Pycr1 Pyrroline-5-carboxylate reductase 1, mitochondrial in Mus musculus

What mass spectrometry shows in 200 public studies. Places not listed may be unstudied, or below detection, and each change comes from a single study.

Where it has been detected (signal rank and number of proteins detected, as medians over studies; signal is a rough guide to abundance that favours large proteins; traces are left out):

- MIN6 cells [no. 300 of 5600 (2 studies, 190 to 400)]
- pancreas [no. 470 of 4800 (4 studies, 330 to 750)]
- pancreatic epithelial cells [no. 700 of 5400 (1 study)]
- calvarial osteoblasts [no. 880 of 4800 (1 study)]
- LM3 cells [no. 1100 of 5800 (1 study)]
- Paneth cells (Mus musculus with Salmonella enterica) [no. 990 of 4600 (1 study)]
- submandibular gland [no. 920 of 3900 (1 study)]
- Paneth cells [no. 1000 of 4600 (1 study)]
- pancreatic cancer organoids [no. 1200 of 5100 (1 study)]
- kidney medullary cells [no. 1100 of 4200 (1 study)]
- colon [no. 1700 of 8800 (3 studies, 1300 to 4200)]
- C2C12 myotubes [no. 1400 of 5300 (2 studies, 790 to 2000)]
- T cells [no. 1700 of 7400 (1 study)]
- sublingual gland [no. 1200 of 3900 (1 study)]
- thoracic aorta [no. 1800 of 7900 (1 study)]
- lung fibroblasts [no. 1700 of 7100 (1 study)]
- pancreatic islets [no. 1600 of 5900 (5 studies, 460 to 3200)]
- fibroblasts [no. 1700 of 6400 (2 studies, 1700 to 1800)]
- forepaw [no. 1300 of 3500 (1 study)]
- hematopoietic progenitor cells [no. 1900 of 6600 (1 study)]
- back skin [no. 1500 of 3600 (1 study)]
- small cell lung cancer cells [no. 1900 of 5700 (1 study)]
- RAW264.7 cells [no. 1800 of 5100 (2 studies, 680 to 3000)]
- pluripotent stem cells [no. 2200 of 7000 (1 study)]
- tendon [no. 1300 of 2300 (1 study)]
- NCU10K cells [no. 1600 of 3600 (1 study)]
- BV-2 cells [no. 2100 of 6100 (2 studies, 1600 to 2600)]
- pericytes [no. 2000 of 5000 (1 study)]
- neuroblastoma tumor [no. 2600 of 8200 (2 studies, 1700 to 3400)]
- cortical neurons [no. 2100 of 5800 (6 studies, 2000 to 2700)]
- neural stem cells [no. 2300 of 6500 (2 studies, 1100 to 3500)]
- embryonic cerebral cortex [no. 2300 of 6200 (2 studies, 1800 to 2700)]
- primary neurons [no. 2800 of 9200 (1 study)]
- cytotoxic T cells [no. 2400 of 6800 (3 studies, 1700 to 2500)]
- cancer-associated fibroblasts [no. 2200 of 5500 (1 study)]
- GT1-7 cells [no. 1900 of 4200 (1 study)]
- large intestine [no. 2600 of 7300 (1 study)]
- embryonic fibroblasts [no. 2400 of 5900 (18 studies, middle half 1200 to 3100)]
- mIMCD-3 cells [no. 2200 of 5100 (2 studies, 1800 to 2600)]
- mixed forebrain culture [no. 1800 of 3300 (1 study)]
- prostate [no. 1800 of 3100 (2 studies, 1700 to 1900)]
- CGR8 cells [no. 2600 of 6000 (1 study)]
- Neuro-2a cells [no. 2400 of 5200 (4 studies, 1200 to 3800)]
- CD8+ T cells [no. 2900 of 7700 (4 studies, 1300 to 4600)]
- embryonic stem cells [no. 2400 of 5200 (21 studies, middle half 1700 to 2800)]
- reprogrammed hepatocytes [no. 2100 of 3800 (1 study)]
- colon epithelial cells [no. 2600 of 5800 (4 studies, 1700 to 3500)]
- skeletal muscle [no. 3000 of 7500 (2 studies, 1800 to 4300)]
- primary myoblasts [no. 2800 of 6000 (1 study)]
- spleen [no. 3400 of 8500 (4 studies, 1000 to 4600)]
- proximal colon [no. 2800 of 5900 (1 study)]
- striatum [no. 3100 of 7200 (2 studies, 2100 to 4200)]
- blood progenitor cells [no. 3400 of 8300 (1 study)]
- NIH-3T3 cells [no. 2700 of 4900 (5 studies, 1100 to 4100)]
- Th2 cells [no. 3200 of 7200 (2 studies, 2300 to 4200)]
- colon (Mus musculus with Citrobacter rodentium) [no. 2600 of 4700 (1 study)]
- pancreatic cancer cells [no. 3200 of 7100 (1 study)]
- hippocampal neurons [no. 3300 of 7300 (2 studies, 2900 to 3800)]
- lung [no. 3700 of 8800 (2 studies, 2100 to 5300)]
- cortical neurons (Mus musculus with West Nile virus) [no. 2700 of 4800 (1 study)]
- retinal progenitor cells [no. 2700 of 4700 (1 study)]
- posterior presomitic mesoderm [no. 3400 of 7400 (1 study)]
- stomach [no. 3500 of 7700 (3 studies, 3000 to 4500)]
- lung adenocarcinoma cells [no. 3000 of 5500 (1 study)]
- somites [no. 3500 of 7500 (1 study)]
- anterior presomitic mesoderm [no. 3600 of 7500 (1 study)]
- Th17 cells [no. 3200 of 6000 (1 study)]
- testis [no. 3700 of 7900 (2 studies, 2700 to 4700)]
- gastruloids [no. 3000 of 5000 (1 study)]
- AML12 cells [no. 2700 of 4100 (3 studies, 2200 to 4400)]
- skin [no. 3200 of 5500 (2 studies, 670 to 5600)]
- iKras PDAC cells [no. 3100 of 5100 (1 study)]
- hepatoma cells [no. 4100 of 8600 (1 study)]
- cardiac outflow tract [no. 3600 of 6200 (1 study)]
- MEF cells [no. 3300 of 5100 (1 study)]
- tenocytes [no. 3600 of 6200 (1 study)]
- Ba/F3 cells [no. 3300 of 5300 (2 studies, 2800 to 3900)]
- liver [no. 4600 of 9600 (2 studies, 2100 to 7100)]
- spinal cord stem cell cultures [no. 4100 of 7700 (1 study)]
- mini-oocytes [no. 3600 of 6000 (1 study)]
- ileum [no. 3700 of 6100 (1 study)]
- muscle stem cells [no. 4000 of 6900 (1 study)]
- Hepa 1-6 cells [no. 4200 of 7800 (1 study)]
- intestinal epithelial cells [no. 4200 of 7300 (1 study)]
- kidney [no. 4100 of 6800 (1 study)]
- activated B cells [no. 4500 of 7800 (2 studies, 4300 to 4600)]
- AML cells [no. 3800 of 5600 (1 study)]
- bone marrow inflammatory monocytes [no. 4200 of 6700 (1 study)]
- lymph node T cells [no. 4300 of 7000 (1 study)]
- CD4+ T cells [no. 4000 of 6100 (1 study)]
- podocytes [no. 4500 of 7400 (1 study)]
- distal colon [no. 4100 of 6000 (1 study)]
- IMG microglial cells [no. 4700 of 7700 (2 studies, 3900 to 5500)]
- intestine [no. 4800 of 8000 (1 study)]
- small intestine [no. 4500 of 6900 (1 study)]
- ML-1 cells [no. 4700 of 7000 (1 study)]
- spermatocytes [no. 4800 of 7000 (1 study)]
- thalamus [no. 5800 of 8800 (1 study)]

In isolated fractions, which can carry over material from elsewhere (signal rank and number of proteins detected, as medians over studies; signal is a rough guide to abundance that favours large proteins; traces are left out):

- tail tendon, soluble fraction [no. 200 of 2600 (1 study)]
- embryonic stem cells, nucleus [no. 1400 of 6700 (1 study)]
- hepatic stellate cells, membranes [no. 1100 of 3900 (1 study)]

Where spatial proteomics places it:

- mitochondrion [cortical neurons, E14TG2a cells]

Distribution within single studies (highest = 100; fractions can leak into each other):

- large intestine 100, stomach 88, small intestine 46, bone marrow 30

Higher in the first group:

- whole aorta of Srf-floxed mice treated with tamoxifen | angiotensin II infusion vs no angiotensin II, in control mice | 1.6× (n=6)
- primary B cells from mouse lymph nodes, activated in culture | LPS + IL-4 stimulation vs naive | quantified only in LPS + IL-4 (n=3)
- primary B cells from mouse lymph nodes | MYCi361 vs untreated, both activated | 2.6× (n=3)
- primary B cells from mouse lymph nodes | activated vs naive | quantified only in Activated control (n=3)
- CD19+ B cells sorted from lymph nodes of adult C57BL/6 mice | LPS and IL-4 (24 h) vs naive | quantified only in LPS + IL-4 (n=3)
- splenic CD23+ B cells from mice, purified and stimulated in vitro | TLR9 ligand added vs none, in wild-type B cells stimulated with anti-IgM and anti-CD40 | 2.5× (n=4)
- splenic CD23+ B cells from mice, purified and stimulated in vitro | TLR9 ligand added vs none, in Rock1 knockout B cells stimulated with anti-IgM and anti-CD40 | 2.5× (n=4)
- B cells purified from lymph nodes of adult C57BL/6 mice | anti-CD40 (40 h) vs naive | quantified only in CD40 (n=3)
- B cells purified from lymph nodes of adult C57BL/6 mice | anti-CD40 + IL-4 (40 h) vs naive | quantified only in CD40 + IL-4 (n=3)
- B cells purified from lymph nodes of adult C57BL/6 mice | anti-IgM (40 h) vs naive | quantified only in IgM (n=3)
- B cells purified from lymph nodes of adult C57BL/6 mice | anti-IgM + anti-CD40 (40 h) vs naive | quantified only in IgM + CD40 (n=3); this study has 2 more such comparisons
- C2C12 mouse myoblast cell lysates | Igf2 GGCT motif deletion vs wild type | 1.8×
- anti-CD3-activated CD8 T cells from spleens of OT-I/Cas9 mice, expanded in culture | AGN192403 vs vehicle | 1.7× (n=3)
- anti-CD3-activated CD8 T cells from spleens of OT-I/Cas9 mice, expanded in culture | Tmed10 knockout vs non-targeting control sgRNA | 1.7× (n=6)
- CD8+ T cells from wild-type mice | CD3/CD28 stimulation for 48 h vs not stimulated, Foxk1 knockout | quantified only in KO 48 h (n=4)
- in vitro activated cytotoxic T lymphocytes from mouse, maintained in IL-2 | cycloheximide vs none, during 4.5 h anti-CD3 restimulation, Usp30 knockout | 1.7× (n=4)
- TRF2ts Trf2-/-;p53-/- mouse embryonic fibroblasts | LB100 vs control shRNA without drug, both after 3 h telomere uncapping at 37 °C | 1.5× (n=3)
- mouse E14Tg2a embryonic stem cells | CHIR99021 only (PD0325901 withdrawn) for 3 days vs 2iL | 1.9× (n=3)
- mouse E14Tg2a embryonic stem cells | PD0325901 only (CHIR99021 withdrawn) for 3 days vs 2iL | 2.2× (n=3)
- mouse EPP2 pancreatic cancer cells with doxycycline-induced Cas9 | Elp3 knockout vs control, both DMSO | 2.2× (n=5)
- mouse EPP2 pancreatic cancer cells with doxycycline-induced Cas9 | Ctu1 knockout vs control, both with 50 nM rapamycin | 3.1× (n=5)
- mouse EPP2 pancreatic cancer cells with doxycycline-induced Cas9 | Elp3 knockout vs control, both with 50 nM rapamycin | 3× (n=5)
- mouse EPP2 pancreatic cancer cells with doxycycline-induced Cas9 | 50 nM rapamycin (40 h) vs DMSO in Ctu1 knockout cells | 2.3× (n=5)
- mouse EPP2 pancreatic cancer cells with doxycycline-induced Cas9 | 50 nM rapamycin (40 h) vs DMSO in Elp3 knockout cells | 1.7× (n=5)
- gastrocnemius muscle of adult male mice | muscle-specific Taz knockout vs wild type, both on high-fat control diet | quantified only in KO high-fat (n=5)
- mouse embryonic stem cell-derived gastruloids | 120 h vs 0 h | 1.8× (n=3)
- ultrapure mitochondria isolated from hearts of 11-week-old mice | Ssbp1 knockout vs control | 17× (n=5)
- ultrapure mitochondria isolated from hearts of 17-week-old mice | Ssbp1 knockout vs control | 17× (n=5)
- heart tissue of mice | heterozygous Chchd10 mutant knock-in vs wild type | 1.7× (n=4)
- Percoll-purified mitochondria from hearts of mice | Tfam knockout vs control | quantified only in Tfam KO (n=2)
- Percoll-purified mitochondria from hearts of mice | Mterf4 knockout vs control | quantified only in Mterf4 KO (n=4)
- Percoll-purified mitochondria from hearts of mice | Lrpprc knockout vs control | quantified only in Lrpprc KO (n=3)
- Percoll-purified mitochondria from hearts of mice | Twnk knockout vs control | quantified only in Twnk KO (n=3)
- Percoll-purified mitochondria from hearts of mice | Lrpprc knockout vs control at 7 weeks of age | quantified only in KO 7 wk (n=4)
- heart tissue of mice | Barth syndrome model vs wild type, both given solvent | quantified only in Barth model (n=3)
- Slc33a1 knockout KPK mouse lung cancer cells | Slc33a1 knockout with empty vector vs Slc33a1 cDNA add-back | 2.9× (n=3)
- allograft tumors of mouse melanoma cells grown in C57BL/6 mice | Ndufs4 knockout vs non-targeting control | 1.4× (n=4)
- splenic B cells from adult C57BL/6J mice | fluvastatin pre-treatment vs none, both LPS + IL-4 in normal medium | 2× (n=4)

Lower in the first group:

- splenic follicular B cells from mice, sorted and activated in culture with anti-IgM and IL-4 for 24 h | Myc knockout vs control | 4.3× (n=3)
- mouse Ba/F3 pro-B cells expressing JAK2 V617F | Ybx1 shRNA knockdown vs non-targeting shRNA | 1.6× (n=4)
- single pre-implantation mouse embryos | mTOR inhibitor (2 days) vs normal E4.5 | 2.3× (n=5)
- single pre-implantation mouse embryos | mTOR inhibitor (5 days) vs normal E4.5 | quantified only in E4.5 normal (n=4)
- cytoplasmic fraction of bone marrow cells from INR leukemic mice co-cultured with bone marrow endothelial cells | Compound 27 Elovl1 inhibitor (5 days) vs vehicle | 2.4× (n=3)
- membrane fraction of bone marrow cells from INR leukemic mice co-cultured with bone marrow endothelial cells | Compound 27 Elovl1 inhibitor (7 days) vs vehicle | 6.6× (n=3)
- brain of C57BL/6J mice | 4 weeks vs 1 week of age | 2.1× (n=9)
- decellularized extracellular matrix of colon from mice | DSS colitis day 10 vs healthy | 3.2× (n=5)
- isolated colonic epithelial cells of mice | epithelial Dhps deletion vs floxed control, both infected with Citrobacter rodentium | 4.5× (n=3)
- in vitro activated cytotoxic T lymphocytes from mouse, maintained in IL-2 | Usp30 knockout vs wild type, both restimulated with anti-CD3 for 4.5 h | 4.7× (n=4)
- in vitro activated cytotoxic T lymphocytes from mouse, maintained in IL-2 | Usp30 knockout vs wild type, both restimulated with anti-CD3 for 4.5 h plus cycloheximide | 2.8× (n=4)
- distal colon of mice | treated vs untreated | 1.7× (n=8)
- immortalized mouse embryonic fibroblasts | Clpp knockout vs control, both with non-targeting siRNA | quantified only in control (n=3)
- immortalized mouse embryonic fibroblasts | Lonp1 siRNA knockdown (48 h) vs non-targeting siRNA | quantified only in control (n=3)
- mouse embryonic stem cells (E14TG2a) differentiated towards epiblast-like cells | 48 h of epiblast-like cell induction vs untreated | 1.9× (n=4)
- mouse E14Tg2a embryonic stem cells | serum/LIF steady state vs 2iL ground state | 2.5× (n=3)
- mouse embryonic stem cell-derived gastruloids | 48 h vs 0 h | 2.3× (n=3)
- mouse embryonic stem cell-derived gastruloids | 96 h vs 0 h | 2.5× (n=3)
- immortalized mouse macrophages (wild type) | LPS (24 h) vs untreated | 5.9× (n=3)
- mini-gut organoids grown from mouse Lgr5+ intestinal stem cells in Matrigel | differentiated enterocyte-like state (Wnt inhibition with IWP-2) vs crypt-like state (Wnt stimulation with CHIR99021) | 1.6× (n=3)
- mini-gut organoids grown in Matrigel from mouse Lgr5+ intestinal stem cells | differentiated (Wnt inhibition, IWP-2) vs crypt-like (Wnt stimulation, CHIR99021) | 1.5× (n=3)
- quiescent primary lung fibroblasts from mice, grown to confluence in culture | 450 mOsm/l medium vs 350 mOsm/l control, both at 37 °C | 1.3× (n=2)
- mouse MBEC4 brain microvascular endothelial cells | GCN2iB vs DMSO, in normal arginine medium | 2.2× (n=3)
- mouse MBEC4 brain microvascular endothelial cells | GCN2iB vs DMSO, in low arginine medium | 1.9× (n=3)
- NIH3T3 mouse fibroblast stable clones expressing human Erk1 | Erk1 R84S vs wild-type Erk1, day 3 | 2.5× (n=3)
- NIH3T3 mouse fibroblast stable clones expressing human Erk1 | Erk1 R84H vs wild-type Erk1, day 3 | 2.6× (n=3)
- oocytes isolated from mouse ovaries | postnatal day 10 vs day 5 | 2.1× (n=6)
- oocytes isolated from mouse ovaries | postnatal day 15 vs day 10 | 3.6× (n=6)
- proximal colon of mice | treated vs untreated | 1.9× (n=8)
- retina of Oat mutant mouse line | Oat knockout vs heterozygous | 22× (n=4)
- sorted male germ cells from mouse testis | early pachytene vs zygotene spermatocytes | 1.6× (n=3)

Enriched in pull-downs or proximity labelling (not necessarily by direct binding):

- anti-FLAG pull-downs from Atg7 knockout mouse embryonic fibroblasts | ATG7(1) pull-down vs empty vector pull-down | 2.3× (n=3)
- anti-FLAG pull-downs from Atg7 knockout mouse embryonic fibroblasts | ATG7(2) pull-down vs empty vector pull-down | 4.8× (n=3)
- anti-CHD1 pull-downs of crosslinked chromatin from mouse prostate adenocarcinoma epithelial cells vs anti-IgG pull-downs of crosslinked chromatin from mouse prostate adenocarcinoma epithelial cells | CHD1 antibody pull-down vs IgG control pull-down | quantified only in CHD1 RIME (n=2)

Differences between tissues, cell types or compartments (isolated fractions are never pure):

- Mus musculus | distal vs proximal colon epithelium | quantified only in proximal colon (n=4)
- FACS-sorted cells from mouse embryonic stem cell-derived gastruloids | BFP-positive vs reporter-negative cells | 1.5× lower (n=3)
- FACS-sorted cells from mouse embryonic stem cell-derived gastruloids | RFP-positive vs reporter-negative cells | 1.5× lower (n=3)